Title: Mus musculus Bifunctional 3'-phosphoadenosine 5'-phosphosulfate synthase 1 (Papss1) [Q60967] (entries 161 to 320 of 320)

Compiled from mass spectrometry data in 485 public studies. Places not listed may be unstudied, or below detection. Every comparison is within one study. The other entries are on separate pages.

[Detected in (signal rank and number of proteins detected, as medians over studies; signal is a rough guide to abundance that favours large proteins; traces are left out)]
  dorsal root ganglion: #2700 of 7900 (3 studies, 2200 to 3300)
  Hoxb8-FL cells: #1600 of 2600 (1 study)
  peripheral nerve: #1700 of 2900 (1 study)
  reprogrammed hepatocytes: #1900 of 3800 (1 study)
  hippocampal CA pyramidal cell layer: #1900 of 3800 (1 study)
  T-cell blasts: #2000 of 4100 (1 study)
  astrocytes: #2600 of 6800 (2 studies, 2500 to 2700)
  brain: #2500 of 5800 (31 studies, middle half 1900 to 3100)
  thalamus: #3000 of 8800 (1 study)
  muscle satellite cells: #1700 of 2700 (1 study)
  lung: #2600 of 6300 (13 studies, middle half 1900 to 2600)
  bone marrow-derived dendritic cells: #1800 of 3200 (1 study)
  embryo: #2500 of 5700 (1 study)
  primary neurons: #3100 of 9200 (1 study)
  ML-1 cells: #2700 of 7000 (1 study)
  Hoxb8 progenitor cells: #2300 of 4800 (1 study)
  Hoxb8-derived macrophages: #2400 of 5100 (2 studies, 2100 to 2600)
  spleen T cells: #1900 of 3300 (1 study)
  hippocampus: #2400 of 5200 (21 studies, middle half 2200 to 2900)
  cerebral cortex: #2500 of 5600 (10 studies, middle half 2000 to 2800)
  Th2 cells: #2900 of 7200 (2 studies, 2400 to 3400)
  activated splenocytes: #2400 of 5000 (1 study)
  neural retina: #2700 of 6200 (2 studies, 2000 to 3400)
  nucleus accumbens: #2500 of 5400 (1 study)
  RAW264.7 cells: #2500 of 5300 (3 studies, 2000 to 2700)
  retina: #2400 of 4800 (7 studies, 1200 to 3100)
  striatum: #2800 of 6500 (5 studies, 1700 to 3000)
  immortalized macrophages: #2500 of 4900 (1 study)
  frontal cortex: #2600 of 5400 (2 studies, 2300 to 2900)
  AML cells: #2700 of 5600 (1 study)
  CD4+ T cells: #3000 of 7100 (7 studies, 2200 to 4000)
  blood basophils: #2200 of 3700 (1 study)
  cultured hippocampal neurons: #2400 of 4400 (1 study)
  peritoneal macrophages: #3000 of 6800 (1 study)
  brainstem: #2500 of 5000 (2 studies, 1300 to 3800)
  J774A.1 cells: #2800 of 5900 (1 study)
  bone marrow neutrophils: #2300 of 3800 (2 studies)
  C2C12 myotubes: #2700 of 5400 (2 studies, 1500 to 3900)
  subcutaneous white adipose tissue: #2900 of 6100 (3 studies, 1500 to 3100)
  CLU177 cells: #2400 of 4100 (1 study)
  cytotoxic T cells: #3000 of 6700 (4 studies, 2700 to 3100)
  adipose tissue: #3000 of 6500 (1 study)
  natural killer cells: #2600 of 4600 (1 study)
  Hoxb8-derived neutrophils: #2400 of 3900 (1 study)
  liver: #2900 of 5700 (48 studies, middle half 2500 to 3600)
  T cells: #3000 of 6100 (3 studies, 2500 to 3800)
  diaphragm: #3000 of 6100 (1 study)
  immortalized bone marrow-derived macrophages: #2800 of 5100 (3 studies, 1500 to 3200)
  Y1 cells: #2300 of 3400 (1 study)
  corpus callosum: #2800 of 5100 (2 studies, 2400 to 3200)
  lineage-negative bone marrow cells: #2500 of 4000 (1 study)
  gastruloids: #2600 of 4400 (1 study)
  peritoneal exudate cells: #2800 of 4700 (1 study)
  visceral adipose tissue: #3200 of 6300 (2 studies, 2400 to 4000)
  pancreatic cancer cells: #3400 of 7100 (1 study)
  activated CD4+ T cells: #2800 of 4600 (2 studies, 2200 to 3400)
  gonadal white adipocytes: #3600 of 7600 (1 study)
  Th17 cells: #3200 of 6000 (1 study)
  Neuro-2a cells: #3500 of 7200 (2 studies, 3300 to 3800)
  skeletal muscle: #3400 of 6500 (3 studies, 2800 to 3600)
  brain endothelial cells: #3100 of 5500 (3 studies, 2100 to 3500)
  subcutaneous adipose tissue: #3300 of 6200 (2 studies, 2300 to 4300)
  preCFU-E bone marrow progenitors: #2800 of 4400 (1 study)
  thoracic aorta: #3800 of 7900 (1 study)
  naive CD8+ T cells: #2900 of 4700 (2 studies, 2800 to 3000)
  CD8+ T cells: #3500 of 6800 (10 studies, middle half 3300 to 3900)
  late 1-cell embryo: #3100 of 5200 (2 studies, 3000 to 3200)
  dentate gyrus: #3000 of 4700 (1 study)
  embryonic stem cells: #3400 of 6100 (11 studies, middle half 3200 to 3600)
  pluripotent stem cells: #3600 of 7000 (1 study)
  lung neutrophils: #2800 of 4200 (1 study)
  heart: #3100 of 4800 (6 studies, 2500 to 4000)
  brown adipose tissue: #3200 of 5300 (3 studies, 3100 to 4500)
  MII oocytes: #3200 of 5200 (2 studies, 3000 to 3500)
  late 2-cell embryo: #3200 of 5200 (2 studies, 3100 to 3400)
  hypothalamus: #3800 of 6700 (4 studies, 3500 to 4100)
  splenic red pulp macrophages: #3700 of 6400 (1 study)
  testis: #4400 of 8400 (3 studies, 2300 to 5400)
  BV-2 cells: #3800 of 6200 (3 studies, 3300 to 4000)
  CGR8 cells: #4100 of 6000 (1 study)

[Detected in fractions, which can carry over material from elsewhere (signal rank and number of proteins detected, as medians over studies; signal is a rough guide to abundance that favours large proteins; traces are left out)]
  SCLC cells, extracellular vesicles: #410 of 2300 (1 study)
  MC38 cells, culture medium: #460 of 1800 (1 study)
  C2C12 cells, cytoplasm: #1000 of 6900 (1 study)
  mesothelial cells, cytosol: #840 of 4200 (1 study)
  small intestinal epithelial cells, cytosol: #1100 of 4900 (1 study)
  bone marrow, cytoplasm: #1300 of 7300 (1 study)
  MH-S cells, extracellular vesicles: #1000 of 4300 (1 study)
  brain microvessels, microvascular fragments: #1700 of 9100 (1 study)
  hippocampus, cytosol: #1700 of 7800 (1 study)
  cerebral cortex, cytosol: #1800 of 8200 (1 study)

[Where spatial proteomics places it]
  cytoplasm: liver

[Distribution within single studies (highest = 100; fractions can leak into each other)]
  glomerular endothelial cells 100, mesangial cells 62, podocytes 46
  microglia 100, cultured microglia 26, BV-2 cells 14
  kidney 100, brain 65, liver 46
  large intestine 100, small intestine 98, kidney 59, stomach 44, down to heart 9
  dorsal spinal cord 100, paw skin 95, sciatic nerve 51, dorsal root ganglion 49
  fractions of neural stem cells: cytosol 100, whole 55, nucleus 8
  fractions of 4T1 cells: large extracellular vesicles 100, small extracellular vesicles 90, 2800 g pellet 71, blebbisomes 40, down to motile vesicles 4

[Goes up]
  sorted CD45-intermediate B220-intermediate IgM-negative pro- and pre-B cell precursors from bone marrow of mice | leukemia with homozygous mutant IL7R vs control pro/pre-B cells | 1.6x (n=3)
  C2C12 mouse myotubes | sorafenib vs DMSO | 1.8x (n=3)
  mouse embryonic stem cell-derived gastruloids | 120 h vs 0 h | 2.5x (n=3)
  mouse embryonic stem cell-derived gastruloids | 96 h vs 0 h | 1.8x (n=3)
  mini-gut organoids grown from mouse Lgr5+ intestinal stem cells in Matrigel | differentiated enterocyte-like state (Wnt inhibition with IWP-2) vs crypt-like state (Wnt stimulation with CHIR99021) | 2.4x (n=3)
  mini-gut organoids grown in Matrigel from mouse Lgr5+ intestinal stem cells | differentiated (Wnt inhibition, IWP-2) vs crypt-like (Wnt stimulation, CHIR99021) | 2.4x (n=3)
  CD11b-positive microglia isolated from cerebrum of mice | APP NL-G-F knock-in vs wild type, 6 months old | 1.6x (n=3)
  CD11b-positive microglia isolated from cerebrum of mice | APP NL-G-F knock-in vs wild type, 12 months old | 1.5x (n=3)
  NIH3T3 mouse fibroblast stable clones expressing human Erk1 | Erk1 R84H vs wild-type Erk1, day 3 | 1.5x (n=3)
  oocytes isolated from mouse ovaries | postnatal day 5 vs day 2 | 4.9x (n=6)
  testis of 11-month-old male mice | human aromatase overexpression (AROM+) vs wild type | 2.1x (n=3)

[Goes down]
  mouse oocytes and preimplantation embryos | 8-cell embryo vs 4-cell embryo | 1.7x (n=3)
  primary B cells from mouse lymph nodes, activated in culture | LPS + IL-4 stimulation vs naive | 1.9x (n=3)
  splenic CD23+ B cells from mice, purified and stimulated in vitro | TLR9 ligand added vs none, in wild-type B cells stimulated with anti-IgM and anti-CD40 | 1.5x (n=4)
  splenic CD23+ B cells from mice, purified and stimulated in vitro | TLR9 ligand added vs none, in Rock1 knockout B cells stimulated with anti-IgM and anti-CD40 | 1.4x (n=4)
  B cells purified from lymph nodes of adult C57BL/6 mice | anti-CD40 (40 h) vs naive | 1.6x (n=3)
  B cells purified from lymph nodes of adult C57BL/6 mice | anti-CD40 + IL-4 (40 h) vs naive | 2x (n=3)
  B cells purified from lymph nodes of adult C57BL/6 mice | anti-IgM (40 h) vs naive | 2.3x (n=3)
  B cells purified from lymph nodes of adult C57BL/6 mice | anti-IgM + anti-CD40 (40 h) vs naive | 2.4x (n=3); this study has 2 more such comparisons
  EpCAM+ colonic epithelial cells sorted from distal colon of C57BL/6 mice | wild-type C. rodentium-attached cells (6 dpi) vs uninfected | 2.1x (n=3)
  EpCAM+ colonic epithelial cells sorted from distal colon of C57BL/6 mice | CRM12 C. rodentium-attached cells (6 dpi) vs uninfected | 2.1x (n=3)
  in vitro activated cytotoxic T lymphocytes from mouse, maintained in IL-2 | Usp30 knockout vs wild type, IL-2 maintained | 1.5x (n=4)
  distal colon of mice | treated vs untreated | 1.6x (n=8)
  mouse embryonic fibroblasts and early iPSC colonies during reprogramming with Yamanaka factors | CYLD-deficient vs wild-type, day 3 of reprogramming | 1.9x (n=3)
  mouse embryonic fibroblasts and early iPSC colonies during reprogramming with Yamanaka factors | CYLD-deficient vs wild-type, day 4 of reprogramming | 2.5x (n=3)
  mouse embryonic stem cells (E14TG2a) differentiated towards epiblast-like cells | 24 h of epiblast-like cell induction vs untreated | 1.8x (n=4)
  mouse embryonic stem cells (E14TG2a) differentiated towards epiblast-like cells | 48 h of epiblast-like cell induction vs untreated | 4.4x (n=4)
  mouse embryonic stem cells (E14TG2a) differentiated towards epiblast-like cells | 72 h of epiblast-like cell induction vs untreated | 2.5x (n=4)
  epiblast-like cells differentiated for 48 h from mouse J1 embryonic stem cells vs naive mouse J1 embryonic stem cells cultured in 2i/LIF | epiblast-like cells (48 h differentiation) vs naive embryonic stem cells, both wild type | 1.9x (n=3)
  immortalized bone-marrow-derived macrophages from mice | Pam3CSK4 priming then transfected Kdo2-lipid A vs untreated | 2x (n=3)
  immortalized bone-marrow-derived macrophages from mice | Pam3CSK4 priming then transfected lipid IVa vs untreated | 1.6x (n=3)
  inguinal white adipose tissue of adult male C57BL/6J mice | high-fat diet-induced obesity vs chow-fed control | 2.1x (n=5)
  intestinal epithelial cells isolated from the colon of mice | wild-type Citrobacter rodentium infection vs uninfected | 1.6x (n=2)
  kidney of adult mice | unilateral ureteral obstruction vs sham operation | 2.7x (n=5)
  liver of male C57BL/6 mice | NPLC0393 vs no NPLC0393, both with CCl4 | 1.4x (n=3)
  cultured primary mouse mast cells | IL-4 vs untreated | 1.6x (n=4)
  cultured primary mouse mast cells | IL-4 and IL-33 vs untreated | 2.2x (n=4)
  cultured primary mouse mast cells | IgE, IL-4 and IL-33 vs untreated | 1.7x (n=4)
  mouse embryonic fibroblast (MEF) cells | osmotic stress (sucrose 450 mosm/L, 24 h) vs control medium, both mock transfected | 2x (n=5)
  mouse embryonic fibroblast (MEF) cells | osmotic stress (sucrose 450 mosm/L, 24 h) vs control medium, both Bpgm knockdown | 1.5x (n=5)
  mouse NIH-3T3 fibroblasts | valinomycin vs vehicle | 1.8x (n=3)
  mouse NIH-3T3 fibroblasts | valinomycin with oleic acid vs valinomycin alone | 4x (n=3)
  mouse NIH/3T3 fibroblasts | cycloheximide vs control | 1.7x (n=4)
  pancreatic islets of female mice | beta-cell Vps41 knockout vs floxed control | 2.2x (n=3)
  sciatic nerve of C57BL/6J mice | 14-week-old vs 4-week-old females | 2x (n=3)
  sorted male germ cells from mouse testis | zygotene vs leptotene spermatocytes | 1.5x (n=3)
  visceral white adipose tissue of adult male C57BL/6 mice | high-fat diet in low responders vs control diet | 1.7x (n=6)

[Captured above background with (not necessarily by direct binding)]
  streptavidin pull-downs of biotinylated proteins from S-phase synchronized mouse NIH3T3 cells | MCM2-TurboID pull-down vs control | 4.1x (n=2)

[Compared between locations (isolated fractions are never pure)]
  extracellular vesicles from mouse 4T1 breast cancer cells | MoVes vs small EVs | 18x lower (n=3)
  extracellular vesicles from mouse 4T1 breast cancer cells | MoVes vs large EVs | 25x lower (n=3)
  Mus musculus | brain capillary fraction vs whole brain lysate | 2x lower (n=4)
  Mus musculus | dorsal spinal cord vs dorsal root ganglia | 2x higher (n=6)
  FACS-sorted cells from mouse embryonic stem cell-derived gastruloids | BFP-positive vs reporter-negative cells | 1.6x lower (n=3)
  Mus musculus | kidney vs brain | 1.5x higher (n=2)
  Mus musculus nuclear extract | kidney vs liver, ZT4 | 2.9x higher (n=3)
  Mus musculus nuclear extract | kidney vs liver, ZT7 | 2.1x higher (n=3)
  Mus musculus nuclear extract | kidney vs liver, ZT10 | 7x higher (n=3)
  Mus musculus | liver vs brain | 1.4x lower (n=2)
  mouse neural stem cells | nucleus vs whole cell input | 6.6x lower (n=4)
  mouse neural stem cells | nucleus vs cytosol | 12x lower (n=4)
  Mus musculus | sorted mast cells vs total peritoneal exudate cells | 3.2x higher (n=6)
  Mus musculus | podocytes vs endothelial cells | 2x lower (n=5)